## Basic helix-loop-helix transcription factor___(1 of 10) PF00010 - Helix-loop-helix DNA-binding domain (HLH) (NSG17), Chlamydomonas reinhardtii [Cre14.g620850.t1.2]

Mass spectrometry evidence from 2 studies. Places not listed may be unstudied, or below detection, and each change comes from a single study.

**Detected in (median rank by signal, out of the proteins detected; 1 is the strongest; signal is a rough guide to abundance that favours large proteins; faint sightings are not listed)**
cultured cells — no. 2300 of 7100 (1 study)

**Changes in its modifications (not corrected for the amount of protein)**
S231 phosphorylation (Cre14.g620850.t1.2): Chlamydomonas reinhardtii cells grown photoautotrophically in TP medium (strains CC-124, CC-125 and CC-4375 IFT46::YFP); high light for 24 h vs normal light: 1.8-fold higher (n=12)
S516 phosphorylation (Cre14.g620850.t1.2): Chlamydomonas reinhardtii cells grown photoautotrophically in TP medium (strains CC-124, CC-125 and CC-4375 IFT46::YFP); high light for 24 h vs normal light: 3.7-fold lower (n=12)